Equus caballus Translocon-associated protein subunit alpha (SSR1)

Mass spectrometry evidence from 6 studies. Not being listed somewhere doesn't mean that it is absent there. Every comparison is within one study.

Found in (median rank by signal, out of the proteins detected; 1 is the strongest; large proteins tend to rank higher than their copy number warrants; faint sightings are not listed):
• superficial digital flexor tendon — no. 300 of 4600 (1 study)
• common digital extensor tendon — no. 360 of 3800 (1 study)
• deep digital flexor tendon — no. 390 of 3900 (1 study)
• articular cartilage — no. 600 of 3000 (1 study)
• myofibroblasts — no. 970 of 3200 (1 study)
• endometrium — no. 950 of 2000 (1 study)
• left atrium — no. 1400 of 2500 (1 study)
• right atrium — no. 2500 of 4800 (1 study)
• left ventricle — no. 2500 of 4500 (1 study)
• right ventricle — no. 2700 of 4600 (1 study)